== SPARC, SPARC in Macaca mulatta ==

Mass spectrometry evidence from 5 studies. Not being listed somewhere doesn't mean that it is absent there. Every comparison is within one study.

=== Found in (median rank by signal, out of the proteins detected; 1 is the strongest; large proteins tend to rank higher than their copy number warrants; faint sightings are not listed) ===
thyroid gland — no. 170 of 5000 (1 study)
cerebrospinal fluid — no. 140 of 750 (1 study)
pituitary gland — no. 440 of 7200 (1 study)
aqueous humor — no. 100 of 170 (1 study)
aortic arch — no. 600 of 4800 (1 study)
adrenal gland — no. 990 of 7100 (1 study)
carotid artery — no. 920 of 4500 (1 study)
fallopian tube — no. 1200 of 6400 (1 study)
femoral artery — no. 930 of 3500 (1 study)
uterus — no. 1200 of 4800 (1 study)
skin of back — no. 1300 of 5300 (1 study)
lung — no. 1600 of 6200 (1 study)
hypothalamus — no. 1700 of 6100 (1 study)
seminal plasma — no. 1000 of 1600 (1 study)
facial skin — no. 1700 of 3400 (1 study)
femoral vein — no. 2000 of 3300 (1 study)
ovary — no. 2400 of 4400 (1 study)
cecum — no. 3100 of 6500 (1 study)
stomach — no. 3700 of 6600 (1 study)
hippocampus — no. 3600 of 5800 (1 study)
thymus — no. 4200 of 6800 (1 study)
supramarginal gyrus — no. 4100 of 6200 (1 study)
frontal pole — no. 4100 of 6000 (1 study)

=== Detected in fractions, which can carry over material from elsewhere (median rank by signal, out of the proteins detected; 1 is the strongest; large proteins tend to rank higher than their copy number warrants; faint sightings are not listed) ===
amniotic fluid, depleted of abundant proteins — no. 38 of 1300 (1 study)

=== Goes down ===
albumin-depleted amniotic fluid from pregnant rhesus macaques; gestation day 135 vs day 85: 1.4x (n=7)
aqueous humor of rhesus macaques with porcine corneal xenografts; rejection ongoing vs surviving non-rejected graft: 2.6x (n=5)